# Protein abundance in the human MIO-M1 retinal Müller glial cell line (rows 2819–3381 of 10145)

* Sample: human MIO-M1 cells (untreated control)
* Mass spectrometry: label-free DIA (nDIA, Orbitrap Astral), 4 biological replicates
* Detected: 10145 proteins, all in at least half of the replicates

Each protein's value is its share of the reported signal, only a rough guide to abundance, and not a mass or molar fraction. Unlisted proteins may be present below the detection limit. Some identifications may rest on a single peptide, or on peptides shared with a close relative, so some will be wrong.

2819. APPL1: 42 ppm
2820. AFG2A: 42 ppm
2821. YIF1A: 42 ppm
2822. TRAPPC5: 42 ppm
2823. AHCTF1: 42 ppm
2824. GNB4: 42 ppm
2825. ARMCX1: 42 ppm
2826. PRNP: 42 ppm
2827. POLR1C: 42 ppm
2828. TMEM30A: 42 ppm
2829. KCTD12: 42 ppm
2830. ZWILCH: 42 ppm
2831. EXOC6B: 42 ppm
2832. EXOSC10: 42 ppm
2833. RBBP5: 42 ppm
2834. GSK3B: 42 ppm
2835. ITGB4: 42 ppm
2836. ZNRD2: 42 ppm
2837. MYO1F: 42 ppm
2838. SF3B5: 41 ppm
2839. DSG3: 41 ppm
2840. ERBIN: 41 ppm
2841. GM2A: 41 ppm
2842. NPC1: 41 ppm
2843. UQCC2: 41 ppm
2844. ASPSCR1: 41 ppm
2845. PEX14: 41 ppm
2846. EFL1: 41 ppm
2847. ARMC8: 41 ppm
2848. CCDC22: 41 ppm
2849. TRADD: 41 ppm
2850. RAP2B: 41 ppm
2851. PTDSS1: 41 ppm
2852. GTF2A1: 41 ppm
2853. GLIPR2: 41 ppm
2854. CHD7: 41 ppm
2855. MCU: 41 ppm
2856. GEMIN4: 41 ppm
2857. ARHGEF6: 41 ppm
2858. M6PR: 41 ppm
2859. OSBPL8: 41 ppm
2860. P3H4: 41 ppm
2861. MRPS2: 41 ppm
2862. NUP188: 41 ppm
2863. CD2BP2: 41 ppm
2864. RAB4A: 41 ppm
2865. MYD88: 41 ppm
2866. PIGU: 41 ppm
2867. ZCCHC3: 41 ppm
2868. FNDC3B: 41 ppm
2869. NECTIN2: 41 ppm
2870. ABHD11: 41 ppm
2871. EXOSC5: 41 ppm
2872. FTO: 41 ppm
2873. GIPC3: 41 ppm
2874. DUSP12: 41 ppm
2875. RCOR1: 41 ppm
2876. RPS6KB1: 41 ppm
2877. RPS29: 41 ppm
2878. RIPK1: 41 ppm
2879. GNE: 41 ppm
2880. CDC42EP5: 41 ppm
2881. MRPL53: 41 ppm
2882. MCCC1: 41 ppm
2883. PCYT1A: 41 ppm
2884. CDH11: 41 ppm
2885. CASP7: 41 ppm
2886. AP3S1: 41 ppm
2887. KDSR: 40 ppm
2888. ATG9A: 40 ppm
2889. DHX57: 40 ppm
2890. NOC3L: 40 ppm
2891. PSMB9: 40 ppm
2892. MYO6: 40 ppm
2893. GRIA3: 40 ppm
2894. BCS1L: 40 ppm
2895. RPAP3: 40 ppm
2896. ARFGEF1: 40 ppm
2897. CCDC93: 40 ppm
2898. CBX1: 40 ppm
2899. SNX18: 40 ppm
2900. FUNDC2: 40 ppm
2901. PPM1B: 40 ppm
2902. TMEM65: 40 ppm
2903. LIG1: 40 ppm
2904. PHF23: 40 ppm
2905. BMS1: 40 ppm
2906. KIF23: 40 ppm
2907. ANO10: 40 ppm
2908. EPN3: 40 ppm
2909. SDF2L1: 40 ppm
2910. GLRX: 40 ppm
2911. IFT27: 40 ppm
2912. MRPL41: 40 ppm
2913. ZFR: 40 ppm
2914. MRPS15: 40 ppm
2915. CHTOP: 40 ppm
2916. MICAL2: 40 ppm
2917. USP47: 40 ppm
2918. VPS18: 40 ppm
2919. LXN: 40 ppm
2920. RNF213: 40 ppm
2921. CORO1A: 40 ppm
2922. LPCAT1: 40 ppm
2923. HDHD2: 40 ppm
2924. EML3: 40 ppm
2925. TMEM11: 40 ppm
2926. GABPA: 40 ppm
2927. MOSPD2: 40 ppm
2928. ALG2: 40 ppm
2929. SRSF5: 40 ppm
2930. THYN1: 40 ppm
2931. EXOC7: 40 ppm
2932. C11orf98: 40 ppm
2933. EXOC3: 40 ppm
2934. CSTF1: 40 ppm
2935. ANAPC7: 40 ppm
2936. MRM3: 40 ppm
2937. NUMBL: 40 ppm
2938. KIFC1: 40 ppm
2939. PHLDB2: 39 ppm
2940. MICOS13: 39 ppm
2941. KANK2: 39 ppm
2942. EPN1: 39 ppm
2943. COL8A1: 39 ppm
2944. BID: 39 ppm
2945. GOLPH3: 39 ppm
2946. TUBGCP2: 39 ppm
2947. RNASEH2C: 39 ppm
2948. RFC1: 39 ppm
2949. UBA5: 39 ppm
2950. C10orf67: 39 ppm
2951. MRPL21: 39 ppm
2952. DDX49: 39 ppm
2953. G6PC3: 39 ppm
2954. IRAK4: 39 ppm
2955. ISY1: 39 ppm
2956. ADO: 39 ppm
2957. CRISPLD2: 39 ppm
2958. MEAK7: 39 ppm
2959. RBM34: 39 ppm
2960. RPE: 39 ppm
2961. SNX8: 39 ppm
2962. MRPL13: 39 ppm
2963. ENY2: 39 ppm
2964. PLRG1: 39 ppm
2965. TBC1D9B: 39 ppm
2966. CIAO1: 39 ppm
2967. DNAJC13: 39 ppm
2968. PI4K2A: 39 ppm
2969. MORF4L2: 39 ppm
2970. HSD17B11: 39 ppm
2971. SLC31A1: 39 ppm
2972. PRKAB1: 39 ppm
2973. RAB12: 39 ppm
2974. IMP4: 39 ppm
2975. DPH5: 39 ppm
2976. C8orf33: 39 ppm
2977. PIK3C3: 39 ppm
2978. USP8: 39 ppm
2979. EDIL3: 39 ppm
2980. NDUFB8: 39 ppm
2981. MTA3: 39 ppm
2982. EIPR1: 39 ppm
2983. GATD1: 38 ppm
2984. FNDC3A: 38 ppm
2985. ADISSP: 38 ppm
2986. NOL11: 38 ppm
2987. ARL6IP1: 38 ppm
2988. MRPS28: 38 ppm
2989. GABARAPL1: 38 ppm
2990. PCID2: 38 ppm
2991. ATG5: 38 ppm
2992. GALNT7: 38 ppm
2993. RHOT1: 38 ppm
2994. NBN: 38 ppm
2995. FAM120C: 38 ppm
2996. MRPL40: 38 ppm
2997. ATG16L1: 38 ppm
2998. RAP2C: 38 ppm
2999. INPP5F: 38 ppm
3000. KRT14: 38 ppm
3001. VPS52: 38 ppm
3002. AATF: 38 ppm
3003. GBP1: 38 ppm
3004. NKRF: 38 ppm
3005. YY1: 38 ppm
3006. RAD21: 38 ppm
3007. ACP2: 38 ppm
3008. TBK1: 38 ppm
3009. FNTB: 38 ppm
3010. LZTFL1: 38 ppm
3011. SEC24B: 38 ppm
3012. TBC1D17: 38 ppm
3013. HSBP1: 38 ppm
3014. GCLC: 38 ppm
3015. STK10: 38 ppm
3016. PEX19: 38 ppm
3017. DYNC2H1: 38 ppm
3018. DLGAP4: 38 ppm
3019. PPWD1: 38 ppm
3020. ACTR10: 38 ppm
3021. CALB1: 38 ppm
3022. CHMP5: 38 ppm
3023. HIGD1A: 38 ppm
3024. TMSB15B: 38 ppm
3025. PNO1: 38 ppm
3026. QPCTL: 38 ppm
3027. DCAF8: 38 ppm
3028. ISOC2: 38 ppm
3029. PACS1: 38 ppm
3030. CENPB: 38 ppm
3031. DBT: 38 ppm
3032. THOC1: 38 ppm
3033. UBXN7: 38 ppm
3034. AAK1: 38 ppm
3035. SRXN1: 38 ppm
3036. NCOA5: 38 ppm
3037. RFT1: 38 ppm
3038. POM121C: 38 ppm
3039. NUDT4B: 38 ppm
3040. NXF1: 38 ppm
3041. METTL3: 38 ppm
3042. MRPL2: 38 ppm
3043. SERPINE2: 38 ppm
3044. CBL: 38 ppm
3045. TGOLN2: 38 ppm
3046. CTR9: 38 ppm
3047. MFN1: 38 ppm
3048. PDCD11: 37 ppm
3049. SARM1: 37 ppm
3050. RAF1: 37 ppm
3051. WASHC2A: 37 ppm
3052. MSMO1: 37 ppm
3053. UNC119B: 37 ppm
3054. SGTB: 37 ppm
3055. DNPH1: 37 ppm
3056. CD47: 37 ppm
3057. KRAS: 37 ppm
3058. TMEM201: 37 ppm
3059. PRP4K: 37 ppm
3060. FAM91A1: 37 ppm
3061. BCKDHA: 37 ppm
3062. MDC1: 37 ppm
3063. YARS2: 37 ppm
3064. FBXO22: 37 ppm
3065. MIA3: 37 ppm
3066. VASN: 37 ppm
3067. PHF6: 37 ppm
3068. NUP50: 37 ppm
3069. SCOC: 37 ppm
3070. TMEM230: 37 ppm
3071. PDS5B: 37 ppm
3072. NIT1: 37 ppm
3073. HEATR3: 37 ppm
3074. MED20: 37 ppm
3075. MRPL10: 37 ppm
3076. CUL2: 37 ppm
3077. POLR2K: 37 ppm
3078. AAMP: 37 ppm
3079. MYPN: 37 ppm
3080. THUMPD3: 37 ppm
3081. SUGP2: 37 ppm
3082. RETREG3: 37 ppm
3083. CLASP2: 37 ppm
3084. RBM15: 37 ppm
3085. YME1L1: 37 ppm
3086. UBE3A: 37 ppm
3087. FRG1: 37 ppm
3088. UBE2D3: 37 ppm
3089. SRA1: 37 ppm
3090. ACSL1: 37 ppm
3091. FKBP15: 37 ppm
3092. ARMC6: 37 ppm
3093. COMMD9: 37 ppm
3094. PHAX: 37 ppm
3095. ERAP2: 37 ppm
3096. SLC39A14: 37 ppm
3097. SLC1A4: 37 ppm
3098. SETD7: 37 ppm
3099. NMNAT1: 37 ppm
3100. MMS19: 36 ppm
3101. MAP1S: 36 ppm
3102. SH3BP4: 36 ppm
3103. DHX36: 36 ppm
3104. MDN1: 36 ppm
3105. NUP54: 36 ppm
3106. LSM7: 36 ppm
3107. ASXL3: 36 ppm
3108. ADGRE5: 36 ppm
3109. MAP1A: 36 ppm
3110. UBE2G1: 36 ppm
3111. PREB: 36 ppm
3112. MAN2B1: 36 ppm
3113. COG6: 36 ppm
3114. CNPY3: 36 ppm
3115. PUM1: 36 ppm
3116. PXN: 36 ppm
3117. CIAO2B: 36 ppm
3118. NEDD4L: 36 ppm
3119. GBP2: 36 ppm
3120. CHMP4A: 36 ppm
3121. PELO: 36 ppm
3122. UBE4B: 36 ppm
3123. RBM27: 36 ppm
3124. TBC1D24: 36 ppm
3125. TPMT: 36 ppm
3126. DIMT1: 36 ppm
3127. TMEM106B: 36 ppm
3128. SPRYD4: 36 ppm
3129. BRD4: 36 ppm
3130. DIP2B: 36 ppm
3131. ASCC2: 36 ppm
3132. LAMC1: 36 ppm
3133. SNAP91: 36 ppm
3134. TSSC4: 36 ppm
3135. PAXX: 36 ppm
3136. FAM184A: 36 ppm
3137. GPT2: 36 ppm
3138. EMC8: 36 ppm
3139. DHX38: 36 ppm
3140. LOXL2: 36 ppm
3141. UTP20: 36 ppm
3142. ANPEP: 36 ppm
3143. ANKLE2: 36 ppm
3144. PI15: 36 ppm
3145. MMTAG2: 36 ppm
3146. CD99L2: 36 ppm
3147. ATP6V1D: 36 ppm
3148. CD276: 36 ppm
3149. SCO1: 36 ppm
3150. MFN2: 36 ppm
3151. ELOVL5: 36 ppm
3152. OCRL: 36 ppm
3153. ABCC1: 36 ppm
3154. TFB2M: 36 ppm
3155. CHMP2B: 36 ppm
3156. DNTTIP2: 36 ppm
3157. SUPT6H: 36 ppm
3158. PAM16: 36 ppm
3159. STRN: 36 ppm
3160. CD46: 35 ppm
3161. UBL4A: 35 ppm
3162. FERMT1: 35 ppm
3163. SLC27A1: 35 ppm
3164. CCDC51: 35 ppm
3165. SPC24: 35 ppm
3166. CHST14: 35 ppm
3167. PTGS1: 35 ppm
3168. DECR2: 35 ppm
3169. PAK4: 35 ppm
3170. CHD1L: 35 ppm
3171. TMEM179B: 35 ppm
3172. MYO9A: 35 ppm
3173. STX5: 35 ppm
3174. NECAP2: 35 ppm
3175. TLE1: 35 ppm
3176. MECP2: 35 ppm
3177. NDRG1: 35 ppm
3178. SPC25: 35 ppm
3179. ERG28: 35 ppm
3180. ALDH16A1: 35 ppm
3181. SLC12A4: 35 ppm
3182. CNTNAP1: 35 ppm
3183. NAA40: 35 ppm
3184. TMA16: 35 ppm
3185. ACAP2: 35 ppm
3186. INPPL1: 35 ppm
3187. GOLM2: 35 ppm
3188. ANKMY2: 35 ppm
3189. HCFC2: 35 ppm
3190. PCDHGB7: 35 ppm
3191. CDK12: 35 ppm
3192. RIPOR1: 35 ppm
3193. MTMR2: 35 ppm
3194. MTX1: 35 ppm
3195. EHBP1: 35 ppm
3196. MAP2: 35 ppm
3197. IFI35: 35 ppm
3198. CARS2: 35 ppm
3199. YLPM1: 35 ppm
3200. SLAIN2: 35 ppm
3201. PBRM1: 35 ppm
3202. GTF3C5: 35 ppm
3203. CCNA1: 35 ppm
3204. LRRC57: 35 ppm
3205. CMTM6: 35 ppm
3206. RABGAP1: 35 ppm
3207. SYMPK: 35 ppm
3208. EIF2B2: 35 ppm
3209. SMAD9: 35 ppm
3210. UTP15: 35 ppm
3211. DBR1: 35 ppm
3212. LLPH: 35 ppm
3213. MRPS31: 35 ppm
3214. SCAF4: 35 ppm
3215. DNAJB4: 35 ppm
3216. AKAP8: 35 ppm
3217. TRNT1: 35 ppm
3218. GCC1: 35 ppm
3219. CMTM3: 35 ppm
3220. LYAR: 34 ppm
3221. ORMDL1: 34 ppm
3222. ASAP1: 34 ppm
3223. NAB2: 34 ppm
3224. ADGRE2: 34 ppm
3225. TACC1: 34 ppm
3226. PXDN: 34 ppm
3227. PHF2: 34 ppm
3228. CASP6: 34 ppm
3229. EIF4E2: 34 ppm
3230. CLIP1: 34 ppm
3231. DOCK1: 34 ppm
3232. ZCCHC8: 34 ppm
3233. ASCC3: 34 ppm
3234. ITSN1: 34 ppm
3235. AFDN: 34 ppm
3236. GLA: 34 ppm
3237. DDR2: 34 ppm
3238. PRTFDC1: 34 ppm
3239. SART1: 34 ppm
3240. SLC25A12: 34 ppm
3241. NOC4L: 34 ppm
3242. HS1BP3: 34 ppm
3243. HSDL1: 34 ppm
3244. NOP16: 34 ppm
3245. EXOC1: 34 ppm
3246. RNF14: 34 ppm
3247. MRPL16: 34 ppm
3248. GGCX: 34 ppm
3249. USP12: 34 ppm
3250. PHLDB1: 34 ppm
3251. SNX7: 34 ppm
3252. NUMB: 34 ppm
3253. TXNDC9: 34 ppm
3254. ZC3H11A: 34 ppm
3255. COX7A2L: 34 ppm
3256. EMP3: 34 ppm
3257. CNOT7: 34 ppm
3258. PNKP: 34 ppm
3259. NELFA: 34 ppm
3260. YTHDC1: 34 ppm
3261. ACOT8: 34 ppm
3262. DHODH: 34 ppm
3263. HMOX1: 34 ppm
3264. CFAP298: 34 ppm
3265. METTL26: 34 ppm
3266. GABARAPL2: 34 ppm
3267. BICD2: 34 ppm
3268. PSMB10: 34 ppm
3269. COG4: 34 ppm
3270. AK6: 34 ppm
3271. WIPF1: 33 ppm
3272. MAK16: 33 ppm
3273. TOM1L2: 33 ppm
3274. CCDC134: 33 ppm
3275. PRPF38B: 33 ppm
3276. ERI1: 33 ppm
3277. BABAM2: 33 ppm
3278. NUF2: 33 ppm
3279. TXNL4A: 33 ppm
3280. GMPR2: 33 ppm
3281. POGZ: 33 ppm
3282. MED24: 33 ppm
3283. RNASEH2A: 33 ppm
3284. SZRD1: 33 ppm
3285. WFIKKN2: 33 ppm, seen in 3 of 4
3286. RAB9A: 33 ppm
3287. MED19: 33 ppm
3288. POGLUT1: 33 ppm
3289. VPS35L: 33 ppm
3290. TMEM245: 33 ppm
3291. SLFN5: 33 ppm
3292. TMT1A: 33 ppm
3293. COQ9: 33 ppm
3294. EXOC8: 33 ppm
3295. KIFBP: 33 ppm
3296. RAB3B: 33 ppm
3297. FMNL2: 33 ppm
3298. MPI: 33 ppm
3299. ARHGAP35: 33 ppm
3300. FDXR: 33 ppm
3301. PIK3R4: 33 ppm
3302. DCUN1D1: 33 ppm
3303. ATG4B: 33 ppm
3304. MVB12A: 33 ppm
3305. RAB43: 33 ppm
3306. HOOK3: 33 ppm
3307. MICAL1: 33 ppm
3308. METTL1: 33 ppm
3309. NUP35: 33 ppm
3310. CDC42BPA: 33 ppm
3311. CWF19L1: 33 ppm
3312. PRPF38A: 33 ppm
3313. STX6: 33 ppm
3314. REEP4: 33 ppm
3315. RUSF1: 33 ppm
3316. GOLIM4: 33 ppm
3317. MBD2: 33 ppm
3318. TRIM4: 33 ppm
3319. CAPN5: 33 ppm
3320. RAPH1: 33 ppm
3321. LSM14A: 33 ppm
3322. AKT1: 33 ppm
3323. SMARCE1: 33 ppm
3324. RIOX2: 33 ppm
3325. ANO6: 33 ppm
3326. YIPF6: 33 ppm
3327. SGPL1: 33 ppm
3328. ALKBH5: 33 ppm
3329. RIF1: 33 ppm
3330. ERCC6L: 33 ppm
3331. ZNF638: 33 ppm
3332. URM1: 33 ppm
3333. CORO7: 33 ppm
3334. SMAP: 33 ppm
3335. CPSF4: 33 ppm
3336. CTTNBP2NL: 33 ppm
3337. GTF3C4: 33 ppm
3338. TEAD1: 33 ppm
3339. NDUFB2: 33 ppm
3340. BRK1: 33 ppm
3341. HOMER3: 33 ppm
3342. PAK1IP1: 33 ppm
3343. CCDC43: 33 ppm
3344. LAMP5: 33 ppm
3345. SLC4A2: 33 ppm
3346. GRIPAP1: 33 ppm
3347. LARS2: 33 ppm
3348. AGPAT3: 32 ppm
3349. PARD6G: 32 ppm
3350. ACSF2: 32 ppm
3351. APLP2: 32 ppm
3352. GATAD2A: 32 ppm
3353. TMEM14C: 32 ppm
3354. SMN1: 32 ppm
3355. DDX10: 32 ppm
3356. ITPR3: 32 ppm
3357. MAP3K2: 32 ppm
3358. SMAD3: 32 ppm
3359. COL1A2: 32 ppm
3360. NME3: 32 ppm
3361. LARP4B: 32 ppm
3362. PDRG1: 32 ppm
3363. PRC1: 32 ppm
3364. SMPD4: 32 ppm
3365. TFCP2: 32 ppm
3366. GPR107: 32 ppm
3367. PPP1R13L: 32 ppm
3368. HARS2: 32 ppm
3369. USP11: 32 ppm
3370. TOR1B: 32 ppm
3371. ALDH1L1: 32 ppm
3372. ALG8: 32 ppm
3373. RBBP9: 32 ppm
3374. MTHFS: 32 ppm
3375. NOL6: 32 ppm
3376. COX20: 32 ppm
3377. PNPLA6: 32 ppm
3378. KDM2A: 32 ppm
3379. GALNS: 32 ppm
3380. CEBPZ: 32 ppm
3381. METTL13: 32 ppm